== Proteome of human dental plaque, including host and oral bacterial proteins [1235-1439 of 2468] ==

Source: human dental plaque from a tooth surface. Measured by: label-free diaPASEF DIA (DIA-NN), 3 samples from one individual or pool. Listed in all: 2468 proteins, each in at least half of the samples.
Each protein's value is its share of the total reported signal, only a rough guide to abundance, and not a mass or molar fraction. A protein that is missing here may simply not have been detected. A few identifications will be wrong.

ATP-dependent Clp protease ATP-binding subunit (EII39_09780) [A0A3P1S348] from Streptococcus sanguinis: 110 ppm, detected in 2 of 3; Glutamine--fructose-6-phosphate aminotransferase [isomerizing] (glmS) [A0A2I1X9U5] from Neisseria sicca: 110 ppm; Elongation factor G (fusA) [Q8R602] from Fusobacterium nucleatum: 110 ppm; Transgelin-2 (TAGLN2) [P37802] from Homo sapiens: 110 ppm; F-box only protein 50 (NCCRP1) [Q6ZVX7] from Homo sapiens: 110 ppm; UPI000280E20D: 110 ppm; Cytochrome c oxidase subunit 5B, mitochondrial (COX5B) [P10606] from Homo sapiens: 110 ppm; Chloride intracellular channel protein 3 (CLIC3) [O95833] from Homo sapiens: 110 ppm; UPI00019FC247: 110 ppm, detected in 2 of 3; UPI0001E5C0AC: 100 ppm; Phosphoglycerate kinase (pgk) [A0A2I1XD38] from Neisseria sicca: 100 ppm; UPI002906E53A: 100 ppm.
Small ribosomal subunit protein eS19 (RPS19) [P39019] from Homo sapiens: 100 ppm; Uncharacterized protein (NCTC10951_01885) [A0A3S4XA54] from Actinomyces viscosus: 100 ppm; Dynein light chain 1, cytoplasmic (DYNLL1) [P63167] from Homo sapiens: 100 ppm; Large ribosomal subunit protein uL5 (rplE) [A0A3P1XQR1] from Tannerella forsythia: 100 ppm, detected in 2 of 3; Syntenin-1 (SDCBP) [O00560] from Homo sapiens: 100 ppm; Tetratricopeptide repeat protein (EII40_01340) [A0A3P1YRI6] from Tannerella forsythia: 100 ppm, detected in 2 of 3; AN27039_2617 [A0A2Z5QTD8]: 100 ppm; Alanine--tRNA ligase (alaS) [A0A150NKQ6] from Streptococcus mitis: 100 ppm; Large ribosomal subunit protein eL38 (RPL38) [P63173] from Homo sapiens: 100 ppm; UPI0025561F93: 100 ppm; CsbD-like protein (D8786_03310) [A0A150NRF9] from Streptococcus mitis: 100 ppm; AN27039_0009 [A0A2Z5QRB9]: 100 ppm.
Large ribosomal subunit protein eL6 (RPL6) [Q02878] from Homo sapiens: 100 ppm; UPI0008A46A09: 100 ppm; UPI000A10EC14: 100 ppm; Glutamate dehydrogenase (CTI16_06635) [A0A0S3UJ31] from Prevotella intermedia: 100 ppm; Ornithine/acetylornithine aminotransferase (NCTC10951_00473) [A0A3S4VVH4] from Actinomyces viscosus: 100 ppm; Probable glutamine synthetase 2 (glnA_1) [A0A3S5EWA6] from Actinomyces viscosus: 100 ppm; Imidazoleglycerol-phosphate dehydratase (hisB) [A0A2I1X927] from Neisseria sicca: 100 ppm; Superoxide dismutase [Cu-Zn] (SOD1) [P00441] from Homo sapiens: 100 ppm; Peptide chain release factor 2 (prfB) [A0A448PKM1] from Actinomyces viscosus: 100 ppm; Pyruvate-flavodoxin oxidoreductase (nifJ) [Q8R643] from Fusobacterium nucleatum: 100 ppm; Universal stress protein (CYK00_07445) [A0A2I1XBP3] from Neisseria sicca: 100 ppm; Ras-related protein Rab-7a (RAB7A) [P51149] from Homo sapiens: 100 ppm.
Ras GTPase-activating-like protein IQGAP1 (IQGAP1) [P46940] from Homo sapiens: 100 ppm; Small ribosomal subunit protein uS2 (rpsB) [A0A0S3UL67] from Prevotella intermedia: 100 ppm; Fructose-bisphosphate aldolase class 1 (fda) [Q8RGH3] from Fusobacterium nucleatum: 100 ppm; Tripeptidyl-peptidase 1 (TPP1) [O14773] from Homo sapiens: 100 ppm; CD177 antigen (CD177) [Q8N6Q3] from Homo sapiens: 100 ppm; Translation factor (SUA5) (D8869_02405) [A0A2X3YLL3] from Streptococcus sanguinis: 100 ppm; UPI00280423CC: 100 ppm; UPI00200149CE: 100 ppm; DNA-binding response regulator (CYK00_07725) [A0A1V0HGV2] from Neisseria sicca: 100 ppm; Isocitrate dehydrogenase [NADP] (icd) [A0A3S4Z8P0] from Actinomyces viscosus: 100 ppm; UPI0002583EAB: 100 ppm; Translation initiation factor IF-2 (infB) [A0A448PJT8] from Actinomyces viscosus: 100 ppm.
Alpha-1,4 glucan phosphorylase (SMIM3I_00145) [A0A150NX38] from Streptococcus mitis: 100 ppm; Cystatin-A (CSTA) [P01040] from Homo sapiens: 100 ppm; Prostaglandin E synthase 3 (PTGES3) [Q15185] from Homo sapiens: 100 ppm; Zinc finger protein 185 (ZNF185) [O15231] from Homo sapiens: 100 ppm; Chaperone protein DnaK (dnaK) [A0A2I1X9D8] from Neisseria sicca: 100 ppm; Neutral alpha-glucosidase AB (GANAB) [Q14697] from Homo sapiens: 99 ppm; UPI0001CC574F: 99 ppm; Nucleoside diphosphate kinase A (NME1) [P15531] from Homo sapiens: 99 ppm; Tropomyosin alpha-1 chain (TPM1) [P09493] from Homo sapiens: 99 ppm; UPI0001BEE5C1: 99 ppm; ABC-type polar-amino-acid transporter (tcyC) [A0A448PIF4] from Actinomyces viscosus: 99 ppm; Desmocollin-1 (DSC1) [Q08554] from Homo sapiens: 99 ppm.
Ion-translocating oxidoreductase complex subunit C (rnfC) [Q8RIJ6] from Fusobacterium nucleatum: 99 ppm; Elongation factor Ts (tsf) [A0A150NVH6] from Streptococcus mitis: 99 ppm; UPI0025540C82: 98 ppm; Aldehyde dehydrogenase, dimeric NADP-preferring (ALDH3A1) [P30838] from Homo sapiens: 98 ppm; Fructose-1,6-bisphosphate aldolase (CYK00_02625) [A0A2I1XE61] from Neisseria sicca: 98 ppm; UPI0001CC5B73: 98 ppm; Histone H2A type 2-B (H2AC21) [Q8IUE6] from Homo sapiens: 98 ppm; pheS [A0A2I1JT72]: 98 ppm; AN27039_0864 [A0A2Z5QNR8]: 98 ppm; Immunoglobulin kappa variable 3-20 (IGKV3-20) [P01619] from Homo sapiens: 98 ppm; Large ribosomal subunit protein bL12 (rplL) [A0A0S3UJD0] from Prevotella intermedia: 98 ppm, detected in 2 of 3; Major vault protein (MVP) [Q14764] from Homo sapiens: 97 ppm.
UPI0025563190: 96 ppm; Cell adhesion molecule CEACAM6 (CEACAM6) [P40199] from Homo sapiens: 96 ppm; UPI00290B687F: 96 ppm; X-ray repair cross-complementing protein 6 (XRCC6) [P12956] from Homo sapiens: 96 ppm; Plakophilin-3 (PKP3) [Q9Y446] from Homo sapiens: 96 ppm; CsbD family protein (csbD) [A0A0B7GRP4] from Streptococcus sanguinis: 96 ppm; Cathepsin B (CTSB) [P07858] from Homo sapiens: 96 ppm; Spliceosome RNA helicase DDX39B (DDX39B) [Q13838] from Homo sapiens: 96 ppm; UPI000013294D: 96 ppm; ATP synthase epsilon chain (atpC) [A0A150NW46] from Streptococcus mitis: 95 ppm; Parkinson disease protein 7 (PARK7) [Q99497] from Homo sapiens: 95 ppm; UPI0001F11C9D: 95 ppm.
Small proline-rich protein 2D (SPRR2D) [P22532] from Homo sapiens: 95 ppm; Tryptophan--tRNA ligase (trpS) [A0A150NVD9] from Streptococcus mitis: 95 ppm; UPI000280DD1F: 95 ppm; Alpha-1B-glycoprotein (A1BG) [P04217] from Homo sapiens: 95 ppm; Urocanate hydratase (hutU) [A0A3P1S9U3] from Streptococcus sanguinis: 95 ppm; Glucosidase 2 subunit beta (PRKCSH) [P14314] from Homo sapiens: 95 ppm; Lamin-B1 (LMNB1) [P20700] from Homo sapiens: 95 ppm; Cyclin-G-associated kinase (GAK) [O14976] from Homo sapiens: 95 ppm; UPI00290F1FA0: 95 ppm; UPI0002583CFE: 95 ppm, detected in 2 of 3; Oxaloacetate decarboxylase alpha chain (FN1376) [Q8RDW8] from Fusobacterium nucleatum: 94 ppm; Large ribosomal subunit protein uL18 (RPL5) [P46777] from Homo sapiens: 94 ppm.
Apolipoprotein A-IV (APOA4) [P06727] from Homo sapiens: 94 ppm; Bleomycin hydrolase (BLMH) [Q13867] from Homo sapiens: 94 ppm; rplX [F9N6F1]: 94 ppm, detected in 2 of 3; Keratin, type II cuticular Hb4 (KRT84) [Q9NSB2] from Homo sapiens: 94 ppm; Large ribosomal subunit protein uL1 (rplA) [Q8RHI3] from Fusobacterium nucleatum: 94 ppm; Fumarate hydratase class II (fumC) [A0A2I1X970] from Neisseria sicca: 94 ppm; Core histone macro-H2A.1 (MACROH2A1) [O75367] from Homo sapiens: 94 ppm; Malate dehydrogenase, cytoplasmic (MDH1) [P40925] from Homo sapiens: 93 ppm; AN27039_3045 [A0A2Z5QUP9]: 93 ppm; Complement factor B (CFB) [P00751] from Homo sapiens: 93 ppm; UPI00001685CA: 93 ppm; ribose-phosphate diphosphokinase (SMIM3I_00030) [A0A150NY64] from Streptococcus mitis: 93 ppm.
sucC [A0A2Z5QRQ6]: 92 ppm; Calcium-activated chloride channel regulator 4 (CLCA4) [Q14CN2] from Homo sapiens: 92 ppm; Ubiquitin-like protein NEDD8 (NEDD8) [Q15843] from Homo sapiens: 92 ppm; adk [F9N6G1]: 92 ppm; Amino acid ABC transporter substrate-binding protein (CYK00_01625) [A0A1V0HFW5] from Neisseria sicca: 92 ppm; UPI000258370F: 92 ppm, detected in 2 of 3; UPI00290BF973: 92 ppm; Peroxiredoxin-2 (PRDX2) [P32119] from Homo sapiens: 92 ppm; Annexin A8 (ANXA8) [P13928] from Homo sapiens: 92 ppm; UPI000039A4AF: 92 ppm, detected in 2 of 3; Glucosamine-6-phosphate deaminase (nagB) [A0A150NKX1] from Streptococcus mitis: 92 ppm; Hepatoma-derived growth factor (HDGF) [P51858] from Homo sapiens: 92 ppm, detected in 2 of 3.
Beta-actin-like protein 2 (ACTBL2) [Q562R1] from Homo sapiens: 92 ppm; UPI00066E9BD9: 91 ppm; Transaldolase (tal) [A0A448PH13] from Actinomyces viscosus: 91 ppm; Small ribosomal subunit protein uS10 (RPS20) [P60866] from Homo sapiens: 91 ppm; Ribonuclease Y (rny) [A0A0S3UGC7] from Prevotella intermedia: 91 ppm, detected in 2 of 3; Cytochrome b-c1 complex subunit 2, mitochondrial (UQCRC2) [P22695] from Homo sapiens: 91 ppm; General stress protein 14 (ywrO_2) [A0A3S4VJX8] from Actinomyces viscosus: 91 ppm; Dolichyl-diphosphooligosaccharide--protein glycosyltransferase subunit 1 (RPN1) [P04843] from Homo sapiens: 91 ppm; AMP deaminase 3 (AMPD3) [Q01432] from Homo sapiens: 91 ppm; Rho-associated protein kinase 1 (ROCK1) [Q13464] from Homo sapiens: 91 ppm; branched-chain-amino-acid transaminase (ilvE) [A0A448PHK4] from Actinomyces viscosus: 91 ppm; UPI0002B5F342: 90 ppm, detected in 2 of 3.
UPF0371 protein NCTC10951_00479 (NCTC10951_00479) [A0A448PI02] from Actinomyces viscosus: 90 ppm; UPI00066A4F70: 90 ppm; Aldehyde-alcohol dehydrogenase (SMIM3I_00231) [A0A150NVK2] from Streptococcus mitis: 90 ppm; Aldo-keto reductase family 1 member A1 (AKR1A1) [P14550] from Homo sapiens: 90 ppm; Proteasome subunit alpha type-7 (PSMA7) [O14818] from Homo sapiens: 90 ppm; 2-hydroxyglutarate dehydrogenase (FN0487) [Q8RG31] from Fusobacterium nucleatum: 90 ppm, detected in 2 of 3; UPI002554DBD2: 90 ppm; UPI0020014DDF: 89 ppm; Large ribosomal subunit protein uL23 (rplW) [A0A1V0HBL5] from Neisseria sicca: 89 ppm; Co-chaperonin GroES (groES) [A0A2I1XC14] from Neisseria sicca: 89 ppm, detected in 2 of 3; Dipeptide-binding protein (FN0396) [Q8RGB0] from Fusobacterium nucleatum: 89 ppm, detected in 2 of 3; AN27039_2457 [A0A2Z5QSW1]: 89 ppm.
Envoplakin (EVPL) [Q92817] from Homo sapiens: 89 ppm; Transcription elongation factor GreA (greA) [A0A3S4WLG3] from Actinomyces viscosus: 89 ppm; AN27039_2033 [A0A2I1JSI4]: 89 ppm, detected in 2 of 3; AN27039_1446 [A0A2Z5QQ72]: 89 ppm, detected in 2 of 3; Vesicle-associated membrane protein-associated protein B/C (VAPB) [O95292] from Homo sapiens: 89 ppm; UPI000A11132F: 89 ppm; Galectin-3-binding protein (LGALS3BP) [Q08380] from Homo sapiens: 89 ppm; aroB [A0A2Z5QTC1]: 89 ppm; SERPINE1 mRNA-binding protein 1 (SERBP1) [Q8NC51] from Homo sapiens: 88 ppm; Cell division protein FtsZ (ftsZ) [A0A3P1S4G2] from Streptococcus sanguinis: 88 ppm; Phosphoserine aminotransferase (serC) [A0A3S4WKV6] from Actinomyces viscosus: 88 ppm; Keratin, type II cytoskeletal 79 (KRT79) [Q5XKE5] from Homo sapiens: 88 ppm, detected in 2 of 3.
Heterochromatin protein 1-binding protein 3 (HP1BP3) [Q5SSJ5] from Homo sapiens: 88 ppm; L-fucose isomerase (fucI) [A0A3P1S1R4] from Streptococcus sanguinis: 88 ppm; Keratinocyte differentiation-associated protein (KRTDAP) [P60985] from Homo sapiens: 88 ppm; Large ribosomal subunit protein eL13 (RPL13) [P26373] from Homo sapiens: 88 ppm; Secreted frizzled-related protein 1 (SFRP1) [Q8N474] from Homo sapiens: 88 ppm; Ubiquitin-like modifier-activating enzyme 1 (UBA1) [P22314] from Homo sapiens: 88 ppm; AN27039_1921 [A0A2Z5QRC2]: 88 ppm; UPI0025529F29: 88 ppm; cAMP-dependent protein kinase type I-alpha regulatory subunit (PRKAR1A) [P10644] from Homo sapiens: 88 ppm; Small proline-rich protein 2F (SPRR2F) [Q96RM1] from Homo sapiens: 88 ppm; UPI0002B9B133: 88 ppm; Large ribosomal subunit protein uL5 (rplE) [Q8RIG8] from Fusobacterium nucleatum: 88 ppm.
AN27039_2845 [A0A2Z5QU27]: 87 ppm, detected in 2 of 3; UPI000F7963FA: 87 ppm; UDP-N-acetylmuramate--L-alanine ligase (murC) [A0A448PJR2] from Actinomyces viscosus: 87 ppm; UPI0002583DE8: 87 ppm; UPI00001AAC7E: 87 ppm; Neutrophil collagenase (MMP8) [P22894] from Homo sapiens: 87 ppm; Small ribosomal subunit protein bS16 (rpsP) [A0A2I1XBU5] from Neisseria sicca: 87 ppm; Small ribosomal subunit protein uS2 (RPSA) [P08865] from Homo sapiens: 87 ppm; AN27039_2524 [A0A2Z5QTJ3]: 87 ppm; Large ribosomal subunit protein uL2 (RPL8) [P62917] from Homo sapiens: 87 ppm; BPI fold-containing family B member 2 (BPIFB2) [Q8N4F0] from Homo sapiens: 87 ppm; guaA [F9N3Q2]: 87 ppm.
Lipoprotein (FN1899) [Q8RHU4] from Fusobacterium nucleatum: 87 ppm, detected in 2 of 3; Putative neutrophil cytosol factor 1B (NCF1B) [A6NI72] from Homo sapiens: 87 ppm; Alanine--tRNA ligase (alaS) [A0A3S4V9E1] from Actinomyces viscosus: 86 ppm; AN27039_0396 [A0A2Z5QMB7]: 86 ppm; Histone H1.10 (H1-10) [Q92522] from Homo sapiens: 86 ppm; DUF4198 domain-containing protein (FN1807) [Q8RI29] from Fusobacterium nucleatum: 86 ppm; Aminoacyl tRNA synthase complex-interacting multifunctional protein 1 (AIMP1) [Q12904] from Homo sapiens: 86 ppm; Heterogeneous nuclear ribonucleoprotein A3 (HNRNPA3) [P51991] from Homo sapiens: 86 ppm; Methylmalonate semialdehyde dehydrogenase [acylating] (iolA) [A0A448PH37] from Actinomyces viscosus: 86 ppm; Catenin alpha-1 (CTNNA1) [P35221] from Homo sapiens: 86 ppm; Delta-aminolevulinic acid dehydratase (ALAD) [P13716] from Homo sapiens: 86 ppm; Nucleobindin-2 (NUCB2) [P80303] from Homo sapiens: 86 ppm.
UPI000F7698B6: 86 ppm; Superoxide dismutase [Mn], mitochondrial (SOD2) [P04179] from Homo sapiens: 86 ppm; UPI0029098021: 85 ppm; Adenylosuccinate lyase (CYK00_02175) [A0A2I1XDY2] from Neisseria sicca: 85 ppm; Cytoskeleton-associated protein 4 (CKAP4) [Q07065] from Homo sapiens: 85 ppm; Calnexin (CANX) [P27824] from Homo sapiens: 85 ppm; Proteasome activator complex subunit 2 (PSME2) [Q9UL46] from Homo sapiens: 85 ppm; Tubulin beta-6 chain (TUBB6) [Q9BUF5] from Homo sapiens: 85 ppm; Tropomyosin beta chain (TPM2) [P07951] from Homo sapiens: 85 ppm, detected in 2 of 3; Chondroadherin (CHAD) [O15335] from Homo sapiens: 85 ppm, detected in 2 of 3; Stress-induced-phosphoprotein 1 (STIP1) [P31948] from Homo sapiens: 85 ppm; UPI0008A9FD4A: 85 ppm, detected in 2 of 3.
Small ribosomal subunit protein uS12 (rpsL) [A0A3P1YPB9] from Tannerella forsythia: 85 ppm, detected in 2 of 3.